**EMA19 Efficient mitochondria targeting-associated protein 19, Saccharomyces cerevisiae**

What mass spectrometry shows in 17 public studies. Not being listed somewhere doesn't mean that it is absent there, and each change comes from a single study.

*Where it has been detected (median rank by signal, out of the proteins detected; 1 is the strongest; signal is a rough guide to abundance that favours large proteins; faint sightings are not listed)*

• cultured cells	rank 2000 of 3800 (12 studies, middle half 1700 to 2200)

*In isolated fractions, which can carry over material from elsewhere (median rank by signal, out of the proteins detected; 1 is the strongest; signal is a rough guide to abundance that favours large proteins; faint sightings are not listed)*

• cultured cells, ER membranes, Rtn1 immunoisolation	rank 450 of 1600 (1 study)
• cultured cells, vacuolar membrane	rank 670 of 2600 (1 study)
• cultured cells, mitochondria	rank 1000 of 4100 (1 study)
• cultured cells, 6,000 g pellet	rank 1200 of 4000 (1 study)

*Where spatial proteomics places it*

• endoplasmic reticulum	yeast cells

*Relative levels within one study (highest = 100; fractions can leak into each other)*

• fractions of cultured cells: ER membranes, Rtn1 immunoisolation 100, carbonate-washed membranes 20, crude membranes 8, whole 5
• fractions of cultured cells: 6,000 g pellet 100, 3,000 g pellet 73, 1,000 g pellet 69, 12,000 g pellet 51, down to 24,000 g pellet 11

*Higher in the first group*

• tunicamycin (4 h) vs untreated [wild-type Saccharomyces cerevisiae cells grown in SCD medium]: 2.2-fold (n=4)
• nitrogen limitation (C/N 50) vs carbon limitation [Saccharomyces cerevisiae chemostat cultures at dilution rate 0.2 per hour]: 2-fold (n=2)
• 2 ug/ml tunicamycin (3 h) vs untreated [whole-cell homogenate of Saccharomyces cerevisiae (strain SSY122) cells grown in SCD medium]: 2.3-fold (n=3)

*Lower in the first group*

• Zeocin vs untreated, in wild-type cells [chromatin fraction of alpha-factor G1-arrested Saccharomyces cerevisiae cells]: 1.4-fold (n=3)

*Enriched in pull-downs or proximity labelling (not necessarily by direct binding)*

• ALFA-tagged Lcb1 pull-down vs untagged control pull-down [anti-ALFA pull-downs from Saccharomyces cerevisiae cells]: 3.3-fold (n=3)

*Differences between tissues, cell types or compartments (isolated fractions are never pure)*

• Elo3-isolated ER membranes vs whole cell lysate [Saccharomyces cerevisiae cells expressing Elo3 bait grown in SCD complete medium]: 37-fold higher (n=3)
• Rtn1-isolated ER membranes vs whole cell lysate [Saccharomyces cerevisiae cells expressing Rtn1 bait grown in SCD complete medium]: 22-fold higher (n=3)